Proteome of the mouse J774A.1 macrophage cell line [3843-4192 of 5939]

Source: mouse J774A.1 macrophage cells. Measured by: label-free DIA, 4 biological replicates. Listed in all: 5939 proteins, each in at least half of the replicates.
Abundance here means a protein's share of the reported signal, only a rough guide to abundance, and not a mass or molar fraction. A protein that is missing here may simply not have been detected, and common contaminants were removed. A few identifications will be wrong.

3843. Adss1 [P28650]  11 ppm
3844. Atf6 [F6VAN0]  11 ppm
3845. Actr1b [Q8R5C5]  11 ppm
3846. Dohh [Q99LN9]  11 ppm
3847. Rabep1 [O35551]  11 ppm
3848. Paip1 [Q8VE62]  11 ppm
3849. Zw10 [O54692]  11 ppm
3850. Dock7 [Q8R1A4]  11 ppm
3851. Cnpy4 [Q8BQ47]  11 ppm
3852. Fxn [O35943]  11 ppm
3853. Clec4a [Q9QZ15]  11 ppm
3854. Trappc6b [Q9D289]  11 ppm
3855. Znf771 [Q8BJ90]  11 ppm
3856. Ergic2 [Q9CR89]  11 ppm
3857. Ints5 [Q8CHT3]  11 ppm
3858. Cox7c [P17665]  11 ppm
3859. Atp2c1 [Q80XR2]  11 ppm
3860. Mbd1 [Q9Z2E2]  11 ppm
3861. Fam91a1 [Q3UVG3]  11 ppm
3862. Cog6 [Q8R3I3]  11 ppm
3863. Rab11fip5 [Q8R361]  11 ppm
3864. Ormdl2 [Q9CQZ0]  11 ppm
3865. Zdhhc5 [Q8VDZ4]  11 ppm
3866. Trim56 [Q80VI1]  11 ppm
3867. Efr3a [Q8BG67]  11 ppm
3868. Ercc6l [Q8BHK9]  11 ppm
3869. Lrrfip2 [Q91WK0]  11 ppm
3870. Ppif [Q99KR7]  11 ppm
3871. Rnf7 [Q9WTZ1]  11 ppm
3872. Ube2h [P62257]  11 ppm
3873. Sp3 [O70494]  11 ppm
3874. Cep131 [Q62036]  11 ppm
3875. Abcg2 [Q7TMS5]  11 ppm
3876. Uxs1 [Q91XL3]  11 ppm
3877. Dst [Q91ZU6]  11 ppm
3878. Actbl2 [Q8BFZ3]  10 ppm
3879. Txnrd2 [Q9JLT4]  10 ppm
3880. Znrd2 [P56873]  10 ppm
3881. Trim32 [Q8CH72]  10 ppm
3882. Cpt1a [P97742]  10 ppm
3883. Lpcat1 [Q3TFD2]  10 ppm
3884. Cnot10 [Q8BH15]  10 ppm
3885. Dhrsx [Q8VBZ0]  10 ppm
3886. Pelo [Q80X73]  10 ppm
3887. Fig4 [Q91WF7]  10 ppm
3888. Taf4b [G5E8Z2]  10 ppm
3889. Rnf126 [Q91YL2]  10 ppm, detected in 3 of 4
3890. Ube4a [E9Q735]  10 ppm
3891. Osbpl9 [A2A8Z1]  10 ppm
3892. Stk26/Stk24 [Q99JT2]  10 ppm
3893. Lamc1 [P02468]  10 ppm
3894. Wasl [Q91YD9]  10 ppm, detected in 3 of 4
3895. Golph3l [Q8R088]  10 ppm
3896. Irf3 [P70671]  10 ppm
3897. Elf2 [Q9JHC9]  10 ppm
3898. Ngrn [Q99KS2]  10 ppm
3899. Cactin [Q9CS00]  10 ppm
3900. Pip4p1 [Q3TWL2]  10 ppm
3901. Tcf25 [Q8R3L2]  10 ppm
3902. Lrrc8c [Q8R502]  10 ppm
3903. Cdc20 [Q9JJ66]  10 ppm
3904. Fnta [Q61239]  10 ppm, detected in 3 of 4
3905. Parvg [Q9ERD8]  10 ppm
3906. Patl1 [Q3TC46]  10 ppm
3907. Fto [Q8BGW1]  10 ppm
3908. Elp4 [Q9ER73]  10 ppm
3909. Stat2 [Q9WVL2]  10 ppm
3910. Arfrp1 [Q8BXL7]  10 ppm
3911. Ciao3 [Q7TMW6]  10 ppm
3912. Ppp2r5e [Q61151]  10 ppm
3913. Ap1g2 [O88512]  10 ppm
3914. Cip2a [Q8BWY9]  10 ppm
3915. Pcyt1a [P49586]  10 ppm
3916. Csnk1g1/Csnk1g3 [Q8BTH8]  10 ppm, detected in 3 of 4
3917. Tnfaip2 [Q61333]  10 ppm
3918. Adck1 [Q9D0L4]  10 ppm
3919. Men1 [O88559]  10 ppm
3920. Tsen54 [Q8C2A2]  10 ppm
3921. Rab24 [P35290]  10 ppm
3922. Apaf1 [O88879]  10 ppm
3923. Aven [Q9D9K3]  10 ppm
3924. Araf [P04627]  10 ppm
3925. Gtse1 [Q8R080]  10 ppm
3926. Arid4a [F8VPQ2]  10 ppm
3927. Abl2 [Q4JIM5]  10 ppm
3928. Polr3c [Q9D483]  10 ppm
3929. Oxr1 [Q4KMM3]  10 ppm
3930. Ubac2 [Q8R1K1]  10 ppm
3931. Gripap1 [Q8VD04]  10 ppm
3932. Pus7 [Q91VU7]  10 ppm
3933. Mfsd1 [Q9DC37]  10 ppm
3934. Slc12a2 [P55012]  10 ppm, detected in 3 of 4
3935. Cntrl [A2AL36]  10 ppm, detected in 3 of 4
3936. Med16 [Q6PGF3]  10 ppm
3937. Spc25 [Q3UA16]  10 ppm
3938. Sec24a [Q3U2P1]  10 ppm
3939. Kansl2 [Q8BQR4]  10 ppm
3940. Hltf [Q6PCN7]  9.9 ppm
3941. Trmu [Q9DAT5]  9.9 ppm
3942. Timeless [Q9R1X4]  9.9 ppm
3943. Llgl1 [Q80Y17]  9.9 ppm
3944. Mtmr9 [Q9Z2D0]  9.9 ppm
3945. Mtmr6 [Q8VE11]  9.9 ppm
3946. Tbcd [Q8BYA0]  9.9 ppm
3947. Cpq [Q9WVJ3]  9.9 ppm
3948. Eapp [Q5BU09]  9.9 ppm
3949. Ubr7 [Q8BU04]  9.9 ppm
3950. Zcchc9 [Q8R1J3]  9.9 ppm
3951. Nemp1 [Q6ZQE4]  9.9 ppm
3952. Dgat1 [Q9Z2A7]  9.9 ppm
3953. Alkbh3 [Q8K1E6]  9.8 ppm
3954. Atf7ip [Q7TT18]  9.8 ppm
3955. Arfgef1 [G3X9K3]  9.8 ppm
3956. Slc12a6 [Q924N4]  9.8 ppm
3957. Rnase4 [Q9JJH1]  9.8 ppm
3958. Gga3 [Q8BMI3]  9.8 ppm
3959. Luzp1 [Q8R4U7]  9.8 ppm
3960. Dipk2a [Q3USZ8]  9.8 ppm
3961. Sash1 [P59808]  9.8 ppm
3962. Srpk2 [O54781]  9.8 ppm
3963. Rbl1 [Q64701]  9.8 ppm
3964. Kti12 [Q9D1R2]  9.8 ppm
3965. Bag3 [Q9JLV1]  9.8 ppm
3966. Dse [Q8BLI4]  9.8 ppm
3967. Timmdc1 [Q8BUY5]  9.8 ppm
3968. Kpna4 [O35343]  9.8 ppm
3969. Ankzf1 [Q80UU1]  9.8 ppm
3970. Dcxr [Q91X52]  9.8 ppm
3971. Serhl [Q9EPB5]  9.8 ppm
3972. DSCC1 [Q14AI0]  9.7 ppm
3973. Dhx29 [Q6PGC1]  9.7 ppm
3974. Plcl2 [Q8K394]  9.7 ppm
3975. Atf3 [Q60765]  9.7 ppm
3976. Helb [Q6NVF4]  9.7 ppm
3977. Arhgap22 [Q8BL80]  9.7 ppm
3978. Gnpat [P98192]  9.7 ppm
3979. Hspa4l [P48722]  9.7 ppm
3980. Ttk [P35761]  9.7 ppm
3981. Rbm45 [Q8BHN5]  9.7 ppm
3982. Letmd1 [Q924L1]  9.6 ppm
3983. Gps2 [Q921N8]  9.6 ppm, detected in 3 of 4
3984. Kif20b [Q80WE4]  9.6 ppm
3985. Vipas39 [Q8BGQ1]  9.6 ppm
3986. Ptpn2 [Q06180]  9.6 ppm
3987. Fah [P35505]  9.6 ppm, detected in 3 of 4
3988. Trip10 [Q8CJ53]  9.6 ppm
3989. Slc35f6 [Q8VE96]  9.6 ppm, detected in 2 of 4
3990. Stx5 [Q8K1E0]  9.6 ppm
3991. Nudt9 [Q8BVU5]  9.6 ppm
3992. Shq1 [Q7TMX5]  9.6 ppm, detected in 3 of 4
3993. Gstz1 [Q9WVL0]  9.5 ppm
3994. Ltn1 [Q6A009]  9.5 ppm
3995. Med24 [Q99K74]  9.5 ppm
3996. Fastkd2 [Q922E6]  9.5 ppm
3997. Gatb [Q99JT1]  9.5 ppm
3998. Trmt61a [Q80XC2]  9.5 ppm
3999. Msra [Q9D6Y7]  9.5 ppm
4000. Nudcd1 [Q6PIP5]  9.5 ppm
4001. Ate1 [Q9Z2A5]  9.5 ppm
4002. Tubgcp6 [G5E8P0]  9.5 ppm
4003. Slc12a4 [Q9JIS8]  9.5 ppm
4004. Guk1 [Q64520]  9.5 ppm
4005. Strbp [Q91WM1]  9.5 ppm
4006. Dctn6 [Q9WUB4]  9.5 ppm, detected in 3 of 4
4007. Mtor [Q9JLN9]  9.5 ppm
4008. Vps53 [Q8CCB4]  9.5 ppm
4009. Rbm33 [Q9CXK9]  9.4 ppm
4010. Ttc5 [Q99LG4]  9.4 ppm
4011. Orc3 [Q9JK30]  9.4 ppm
4012. Zdhhc13 [Q9CWU2]  9.4 ppm
4013. Zbtb7a [O88939]  9.4 ppm
4014. Ppm1f [Q8CGA0]  9.4 ppm
4015. Smg8 [Q8VE18]  9.4 ppm
4016. Pacs1 [Q8K212]  9.4 ppm
4017. Cdc23 [Q8BGZ4]  9.4 ppm
4018. Pdcd2l [Q8C5N5]  9.4 ppm
4019. Prkag1 [O54950]  9.4 ppm
4020. Slc16a10 [Q3U9N9]  9.3 ppm
4021. Dbr1 [Q923B1]  9.3 ppm
4022. Selenot [P62342]  9.3 ppm
4023. Ccl9 [P51670]  9.3 ppm
4024. Trafd1 [Q3UDK1]  9.3 ppm
4025. Carhsp1 [Q9CR86]  9.3 ppm, detected in 3 of 4
4026. Rbck1 [Q9WUB0]  9.3 ppm
4027. Csnk1d/Csnk1e [Q9DC28]  9.3 ppm
4028. Gcc2 [Q8CHG3]  9.3 ppm
4029. Bub1b [Q9Z1S0]  9.3 ppm
4030. Ccny [Q8BGU5]  9.3 ppm
4031. Mafk [Q61827]  9.2 ppm
4032. Becn1 [O88597]  9.2 ppm
4033. Foxp1 [P58462]  9.2 ppm
4034. Dock4 [P59764]  9.2 ppm
4035. Phf10 [Q9D8M7]  9.2 ppm
4036. Sil1 [Q9EPK6]  9.2 ppm
4037. Eif4enif1 [Q9EST3]  9.2 ppm
4038. Clec12a [Q504P2]  9.2 ppm
4039. Pex5 [O09012]  9.2 ppm
4040. Chkb [O55229]  9.2 ppm
4041. Ndufaf7 [Q9CWG8]  9.1 ppm
4042. Adcy7 [P51829]  9.1 ppm
4043. Trim21 [Q62191]  9.1 ppm
4044. Bag1 [Q60739]  9.1 ppm
4045. Sec14l1 [A8Y5H7]  9.1 ppm
4046. Ctu1 [Q99J10]  9.1 ppm
4047. L2hgdh [Q91YP0]  9.1 ppm
4048. Sh3bp2 [Q06649]  9.1 ppm
4049. Sirt1 [Q923E4]  9.1 ppm
4050. Tmem19 [Q91W52]  9.1 ppm, detected in 2 of 4
4051. Wars2 [Q9CYK1]  9.1 ppm
4052. Tubgcp4 [Q9D4F8]  9.1 ppm
4053. Fam114a2 [Q8VE88]  9.1 ppm
4054. Ubqln4 [Q99NB8]  9.1 ppm
4055. Zwint [Q9CQU5]  9.1 ppm
4056. Ptk2 [P34152]  9.1 ppm
4057. Nuf2 [Q99P69]  9 ppm
4058. Spty2d1 [Q68FG3]  9 ppm
4059. Trappc11 [B2RXC1]  9 ppm
4060. Mms19 [Q9D071]  9 ppm, detected in 3 of 4
4061. Rabif [Q91X96]  9 ppm, detected in 2 of 4
4062. Znf385a [Q8VD12]  9 ppm
4063. Clcn5 [Q9WVD4]  9 ppm
4064. Gxylt1 [Q3UHH8]  9 ppm
4065. Ints9 [Q8K114]  9 ppm
4066. Rasa4 [Q6PFQ7]  9 ppm
4067. Ikbkg [O88522]  9 ppm
4068. Zmym4 [A2A791]  9 ppm
4069. Polr2f [P61219]  9 ppm, detected in 2 of 4
4070. Smarcad1 [Q04692]  9 ppm
4071. Noa1 [Q9JJG9]  9 ppm
4072. Cog2 [Q921L5]  9 ppm
4073. Nrros [Q8BMT4]  9 ppm
4074. Exoc2 [Q9D4H1]  9 ppm
4075. Mtmr14 [Q8VEL2]  9 ppm
4076. Nol12 [Q8BG17]  8.9 ppm
4077. Htt [P42859]  8.9 ppm
4078. Ccdc6 [D3YZP9]  8.9 ppm
4079. Ireb2 [Q811J3]  8.9 ppm, detected in 3 of 4
4080. Cog4 [Q8R1U1]  8.9 ppm
4081. Rgs14 [P97492]  8.9 ppm
4082. Top3b [Q9Z321]  8.9 ppm
4083. Setdb1 [O88974]  8.9 ppm
4084. Nudt2 [P56380]  8.9 ppm
4085. Slc38a2 [Q8CFE6]  8.9 ppm
4086. Rabgef1 [Q9JM13]  8.9 ppm
4087. Carm1 [Q9WVG6]  8.9 ppm
4088. Akt1s1 [Q9D1F4]  8.9 ppm
4089. Kcmf1 [Q80UY2]  8.9 ppm
4090. Rab29 [Q91YQ1]  8.9 ppm
4091. Dda1 [Q9D9Z5]  8.8 ppm
4092. Cdca7 [Q9D0M2]  8.8 ppm
4093. Tapt1 [Q4VBD2]  8.8 ppm
4094. Flad1 [Q8R123]  8.8 ppm
4095. Cdc16 [Q8R349]  8.8 ppm
4096. Toe1 [Q9D2E2]  8.8 ppm
4097. Asb2 [Q8K0L0]  8.7 ppm
4098. Prkch [P23298]  8.7 ppm
4099. Ncapg2 [Q6DFV1]  8.7 ppm
4100. Smc6 [Q924W5]  8.7 ppm
4101. Jade2 [Q6ZQF7]  8.7 ppm
4102. Plekhf2 [Q91WB4]  8.7 ppm, detected in 3 of 4
4103. Ckap2 [Q3V1H1]  8.7 ppm
4104. Amacr [O09174]  8.7 ppm
4105. Armcx3 [Q8BHS6]  8.7 ppm
4106. Ttyh3 [Q6P5F7]  8.7 ppm, detected in 3 of 4
4107. Chd8 [Q09XV5]  8.7 ppm
4108. Supt7l [Q9CZV5]  8.7 ppm
4109. Keap1 [Q9Z2X8]  8.6 ppm
4110. Mospd2 [Q9CWP6]  8.6 ppm
4111. Znf330 [Q922H9]  8.6 ppm
4112. Extl2 [Q9ES89]  8.6 ppm
4113. Minpp1 [Q9Z2L6]  8.6 ppm
4114. Dph5 [Q9CWQ0]  8.6 ppm
4115. Etv3 [Q8R4Z4]  8.6 ppm
4116. Stx6 [Q9JKK1]  8.6 ppm
4117. Mtr [A6H5Y3]  8.6 ppm
4118. Acbd6 [Q9D061]  8.6 ppm
4119. Kyat3 [Q71RI9]  8.6 ppm
4120. Phf8 [Q80TJ7]  8.6 ppm
4121. Znhit2 [Q9QY66]  8.6 ppm, detected in 3 of 4
4122. Ep400 [Q8CHI8]  8.6 ppm
4123. Phf19 [Q9CXG9]  8.6 ppm
4124. Fut11 [Q8BHC9]  8.6 ppm
4125. Ddhd2 [Q80Y98]  8.6 ppm
4126. Ak6 [Q8VCP8]  8.6 ppm
4127. Pphln1 [Q8K2H1]  8.6 ppm
4128. Rraga [Q80X95]  8.6 ppm
4129. Trio [Q0KL02]  8.6 ppm
4130. C1galt1 [Q9JJ06]  8.5 ppm
4131. Rxrb [P28704]  8.5 ppm
4132. Srp19 [Q9D7A6]  8.5 ppm, detected in 3 of 4
4133. Pkn2 [Q8BWW9]  8.5 ppm
4134. Pus7l [Q8CE46]  8.5 ppm
4135. Znf219 [Q6IQX8]  8.5 ppm
4136. Atg16l1 [Q8C0J2]  8.5 ppm
4137. Mzt2 [Q9CQ25]  8.5 ppm, detected in 3 of 4
4138. Ncdn [Q9Z0E0]  8.5 ppm
4139. Dusp22 [Q99N11]  8.5 ppm
4140. Tmem135 [Q9CYV5]  8.5 ppm
4141. Add3 [Q9QYB5]  8.5 ppm
4142. Tmem176b [Q9R1Q6]  8.5 ppm
4143. Itpr1 [P11881]  8.5 ppm
4144. Washc3 [Q9CR27]  8.5 ppm
4145. Mettl2 [Q8BMK1]  8.4 ppm, detected in 3 of 4
4146. Triobp [Q99KW3]  8.4 ppm
4147. Herc4 [Q6PAV2]  8.4 ppm
4148. Srbd1 [Q497V5]  8.4 ppm
4149. Erc1 [Q99MI1]  8.4 ppm
4150. Rptor [Q8K4Q0]  8.4 ppm
4151. Kansl1 [Q80TG1]  8.4 ppm
4152. Taok1 [Q5F2E8]  8.4 ppm
4153. Ester hydrolase C11orf54 homolog (Q91V76)  8.4 ppm
4154. Akap13 [E9Q394]  8.4 ppm
4155. Nsrp1 [Q5NCR9]  8.4 ppm
4156. Lancl2 [Q9JJK2]  8.4 ppm
4157. Ifi44 [Q8BV66]  8.3 ppm
4158. Ncor1 [Q60974]  8.3 ppm
4159. rp9 [P97762]  8.3 ppm
4160. Coa5 [Q99M07]  8.3 ppm
4161. Sdhaf1 [Q3U276]  8.3 ppm
4162. Taf6 [Q62311]  8.3 ppm
4163. Slc30a6 [Q8BJM5]  8.3 ppm
4164. Galnt1 [O08912]  8.3 ppm
4165. Man2a2 [Q8BRK9]  8.3 ppm
4166. Nln [Q91YP2]  8.3 ppm
4167. Spdl1 [Q923A2]  8.3 ppm
4168. Xpo7 [Q9EPK7]  8.3 ppm
4169. Cert1 [Q9EQG9]  8.3 ppm
4170. Orc4 [O88708]  8.3 ppm
4171. Tdp1 [Q8BJ37]  8.3 ppm
4172. Cep250 [Q60952]  8.3 ppm
4173. Mcm10 [Q0VBD2]  8.3 ppm
4174. Arhgap11a [Q80Y19]  8.2 ppm
4175. Mapkapk3 [Q3UMW7]  8.2 ppm
4176. Snap47 [Q8R570]  8.2 ppm
4177. Ift140 [E9PY46]  8.2 ppm, detected in 3 of 4
4178. Kdm5a [Q3UXZ9]  8.2 ppm
4179. Nup42 [Q8CIC2]  8.2 ppm
4180. Get4 [Q9D1H7]  8.2 ppm
4181. Rab12 [P35283]  8.2 ppm
4182. Cdca3 [Q99M54]  8.2 ppm, detected in 3 of 4
4183. Hectd3 [Q3U487]  8.2 ppm, detected in 3 of 4
4184. Mfn2 [Q80U63]  8.2 ppm
4185. Acap2 [Q6ZQK5]  8.2 ppm
4186. Cpsf4 [Q8BQZ5]  8.2 ppm
4187. Stambp [Q9CQ26]  8.2 ppm
4188. Sp2 [Q9D2H6]  8.2 ppm
4189. Ppm1h [Q3UYC0]  8.2 ppm
4190. Clspn [Q80YR7]  8.2 ppm
4191. Coq4 [Q8BGB8]  8.2 ppm
4192. Trub1 [Q8C0D0]  8.2 ppm